# IGF2BP2-associated proteins in Zika virus-infected human Huh7.5 hepatoma cells: HA-IGF2BP2 pull-down versus empty-vector control

Huh7.5 hepatoma cells expressing HA-tagged IGF2BP2, or carrying an empty vector, were infected with Zika virus (strain H/PF/2013) for two days before anti-HA immunoprecipitation. IGF2BP2 is an mRNA-binding protein that binds the Zika virus genome's 3' untranslated region and relocates to the perinuclear viral replication compartment. Lysates were not treated with RNase, so some co-purifying proteins may be bridged by RNA.

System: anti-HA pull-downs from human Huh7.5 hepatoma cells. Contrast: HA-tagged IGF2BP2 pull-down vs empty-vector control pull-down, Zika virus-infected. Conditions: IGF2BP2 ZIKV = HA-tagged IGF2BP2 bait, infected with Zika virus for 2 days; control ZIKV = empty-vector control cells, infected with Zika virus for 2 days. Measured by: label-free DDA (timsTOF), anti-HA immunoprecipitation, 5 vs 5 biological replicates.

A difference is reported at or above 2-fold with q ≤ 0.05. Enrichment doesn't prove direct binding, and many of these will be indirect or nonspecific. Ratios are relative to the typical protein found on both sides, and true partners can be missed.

Of 762 proteins compared, 243 were enriched.

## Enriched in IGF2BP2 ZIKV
symbol	protein id	factor	same direction in
IGF2BP2	Q9Y6M1	3200x	5/5
IGF2BP3	O00425	1200x	5/5
IGF2BP1	Q9NZI8	170x	5/5
PABPC4	Q13310	170x	5/5
HNRNPR	O43390	110x	5/5
NCL	P19338	110x	5/5
DHX30	Q7L2E3	92x	5/5
XRCC5	P13010	84x	5/5
RPS3A	P61247	79x	5/5
SYNCRIP	O60506	53x	5/5
RPL10/RPL10L	P27635	47x	5/5
YBX1	P67809	46x	5/5
ILF3	Q12906	45x	5/5
ELAVL1	Q15717	43x	5/5
UPF1	Q92900	39x	5/5
RPL3	P39023	39x	5/5
HNRNPD	Q14103	38x	5/5
PABPC1	P11940	37x	5/5
RPL31	P62899	37x	5/5
HNRNPA0	Q13151	37x	5/5
RPS6	P62753	37x	5/5
XRCC6	P12956	33x	5/5
MATR3	P43243	33x	5/5
RBMX	P38159	33x	5/5
RPL27	P61353	30x	5/5
RPL4	P36578	29x	5/5
RPL8	P62917	29x	5/5
RPL21	P46778	29x	5/5
G3BP2	Q9UN86	28x	5/5
RPS8	P62241	27x	5/5
HNRNPL	P14866	27x	5/5
KHSRP	Q92945	26x	5/5
RPL6	Q02878	25x	5/5
RPL18A	Q02543	24x	5/5
RPL24	P83731	24x	5/5
SUGP2	Q8IX01	22x	5/5
CAPRIN1	Q14444	22x	5/5
RPS24	P62847	22x	5/5
RPL7A	P62424	21x	5/5
DDX1	Q92499	21x	5/5
RPS9	P46781	21x	5/5
RPS2	P15880	19x	5/5
RPL23A	P62750	18x	5/5
RPLP2	P05387	18x	5/5
NOP58	Q9Y2X3	18x	5/5
RPS15	P62841	17x	5/5
RPL14	P50914	16x	5/5
RPL27A	P46776	16x	5/5
PTBP1	P26599	16x	5/5
ILF2	Q12905	15x	5/5
RPL7	P18124	15x	5/5
G6PD	P11413	15x	3/3
RTRAF	Q9Y224	13x	5/5
HNRNPU	Q00839	13x	5/5
HNRNPA1/HNRNPA1L2	P09651	13x	5/5
RPS13	P62277	13x	5/5
ZNF326	Q5BKZ1	12x	5/5
ERAL1	O75616	12x	5/5
RPL17	P18621	12x	5/5
DDX6	P26196	11x	5/5
HNRNPC/HNRNPCL1/HNRNPCL3/…	P07910	11x	5/5
FBL	P22087	11x	5/5
RPL13	P26373	11x	5/5
RPL23	P62829	11x	5/5
HNRNPF	P52597	11x	5/5
RPL36	Q9Y3U8	10x	5/5
HNRNPK	P61978	10x	5/5
SF3B2	Q13435	9.9x	5/5
TRA2B	P62995	9.9x	5/5
SRSF7	Q16629	9.6x	5/5
DHX9	Q08211	9.1x	5/5
HNRNPA3	P51991	8.9x	5/5
TRIM28	Q13263	8.7x	5/5
CPSF2	Q9P2I0	8.5x	5/5
RPS4X	P62701	8.4x	5/5
RPL15	P61313	8x	5/5
RPL10A	P62906	7.9x	5/5
RPS11	P62280	7.4x	5/5
RPS12	P25398	7.3x	5/5
HNRNPA2B1	P22626	6.5x	5/5
RPN1	P04843	6.5x	3/3
KHDRBS1	Q07666	6.5x	5/5
SF3B1	O75533	6.1x	5/5
HNRNPDL	O14979	5.5x	5/5
HNRNPH2	P55795	5.4x	5/5
EIF4A3	P38919	5.3x	5/5
SLC25A10	Q9UBX3	5.2x	5/5
RPS14	P62263	5.1x	5/5
NPM1	P06748	4.9x	5/5
RPS27L	Q71UM5	4.8x	5/5
RPL5	P46777	4.8x	5/5
CPSF1	Q10570	4.8x	5/5
SRSF3	P84103	4.8x	5/5
DDX17	Q92841	4.6x	5/5
S100A10	P60903	4.6x	5/5
RPS15A	P62244	4.5x	5/5
EIF4E	P06730	4.5x	5/5
RPL11	P62913	4.5x	5/5
RPL30	P62888	4.3x	5/5
RPS16	P62249	4.2x	5/5
U2SURP	O15042	4.1x	5/5
DHX15	O43143	4x	5/5
MCM3	P25205	3.9x	5/5
RPS20	P60866	3.9x	5/5
MTREX	P42285	3.7x	5/5
DDX5	P17844	3.5x	5/5
FAM98A	Q8NCA5	3.4x	5/5
DDX3X/DDX3Y	O00571	3.2x	5/5
G3BP1	Q13283	2.8x	5/5
RPS3	P23396	2.7x	5/5
PCBP2	Q15366	2.7x	5/5
STRAP	Q9Y3F4	2.7x	5/5
RPLP0/RPLP0P6	P05388	2.6x	5/5
RPS25	P62851	2.6x	5/5
RTCB	Q9Y3I0	2.5x	5/5
RPS17	P08708	2.5x	5/5
HNRNPH1	P31943	2.5x	5/5
HNRNPM	P52272	2.5x	5/5

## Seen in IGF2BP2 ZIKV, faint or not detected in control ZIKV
symbol	protein id	replicates detected
RPL29	P47914	4/5
DDX21	Q9NR30	5/5
RPLP1	P05386	5/5
MOV10	Q9HCE1	5/5
MRPS16	Q9Y3D3	5/5
SSB	P05455	5/5
MRPS9	P82933	5/5
L1RE1	Q9UN81	5/5
MRPS22	P82650	5/5
LIN28B	Q6ZN17	5/5
HNRNPUL2	Q1KMD3	5/5
RPL26	P61254	5/5
H0YC42	H0YC42	5/5
MRPS35	P82673	5/5
MRPS34	P82930	5/5
FAM120A	Q9NZB2	5/5
MRPS18B	Q9Y676	5/5
RPL35A	P18077	4/5
RSL1D1	O76021	5/5
MRPS14	O60783	5/5
MRPS7	Q9Y2R9	5/5
YBX3	P16989	5/5
MRPS2	Q9Y399	5/5
ZCCHC3	Q9NUD5	5/5
RPL32	P62910	5/5
RPL34	P49207	5/5
CYP27A1	Q02318	4/5
PTCD3	Q96EY7	5/5
MRPS23	Q9Y3D9	5/5
MRPS21	P82921	5/5
MRPS26	Q9BYN8	5/5
NUFIP2	Q7Z417	5/5
HP1BP3	Q5SSJ5	4/5
MRPS28	Q9Y2Q9	5/5
MRPS11	P82912	5/5
MRPS25	P82663	5/5
RPL13A	P40429	5/5
ZC3HAV1	Q7Z2W4	5/5
MRPS27	Q92552	5/5
MRPS33	Q9Y291	5/5
RFC2	P35250	4/5
MRPL23	Q16540	5/5
MRPS10	P82664	5/5
MSI2	Q96DH6	5/5
MRPL4	Q9BYD3	5/5
MRPL3	P09001	5/5
MRPL49	Q13405	5/5
MRPL1	Q9BYD6	5/5
GADD45GIP1	Q8TAE8	5/5
MRPL50	Q8N5N7	5/5
NCBP1	Q09161	5/5
MRPS6	P82932	5/5
MRPL2	Q5T653	5/5
FUBP3	Q96I24	5/5
ATXN2	Q99700	5/5
MRPL38	Q96DV4	5/5
MRPL19	P49406	5/5
PTBP3	O95758	5/5
MRPL47	Q9HD33	4/5
MRPL58	Q14197	5/5
MRPS17	Q9Y2R5	5/5
LARP4	Q71RC2	5/5
TRA2A	Q13595	5/5
A1CF	Q9NQ94	5/5
MRPL57	Q9BQC6	5/5
MRPL27	Q9P0M9	5/5
MRPL11	Q9Y3B7	5/5
MRPL21	Q7Z2W9	5/5
H1-10	Q92522	4/5
NOP2	P46087	4/5
LSM12	Q3MHD2	4/5
SRSF6	Q13247	5/5
XRN2	Q9H0D6	5/5
CDKN2AIPNL	Q96HQ2	4/5
CHTOP	Q9Y3Y2	4/5
RBM47	A0AV96	5/5
GTPBP4	Q9BZE4	4/5
MRPL41	Q8IXM3	5/5
MRPS15	P82914	5/5
RRS1	Q15050	4/5
MRPL52	Q86TS9	5/5
POP1	Q99575	4/5
MRPL45	Q9BRJ2	5/5
MRPL15	Q9P015	5/5
MRPL17	Q9NRX2	4/5
PPAN	Q9NQ55	4/5
EBNA1BP2	Q99848	4/5
MRPL44	Q9H9J2	5/5
MRPL40	Q9NQ50	4/5
TRIM71	Q2Q1W2	5/5
MRPL37	Q9BZE1	5/5
MSI1	O43347	4/5
BRIX1	Q8TDN6	4/5
MRPL9	Q9BYD2	5/5
MRPS24	Q96EL2	5/5
MRPL39	Q9NYK5	5/5
MRPL22	Q9NWU5	5/5
PURA	Q00577	5/5
NOP10	Q9NPE3	5/5
NHP2	Q9NX24	4/5
STRBP	Q96SI9	5/5
DKC1	O60832	5/5
MRPL24	Q96A35	5/5
MRPS30	Q9NP92	5/5
MRPS18C	Q9Y3D5	4/5
PEG10	Q86TG7	5/5
NCBP2	P52298	4/5
MRPL53	Q96EL3	5/5
MRPL51	Q4U2R6	4/5
ATXN10	Q9UBB4	5/5
MRPS18A	Q9NVS2	5/5
PABPN1	Q86U42	4/5
SRP9	P49458	4/5
LARP7	Q4G0J3	4/5
MRPL43	Q8N983	5/5
PWP1	Q13610	4/5
LARP4B	Q92615	5/5
SLTM	Q9NWH9	5/5
GRWD1	Q9BQ67	4/5
NOP16	Q9Y3C1	4/5
QKI	Q96PU8	5/5
KRR1	Q13601	4/5
NOL6	Q9H6R4	4/5
CPSF3	Q9UKF6	5/5
DDX47	Q9H0S4	4/5

As in uninfected cells, the bait brings down IGF2BP1 and IGF2BP3, YBX1, poly(A)-binding proteins, ELAVL1, LIN28B and many hnRNPs, forming a coherent mRNP. Cytosolic and mitochondrial ribosomal proteins also co-purify, likely via shared RNA.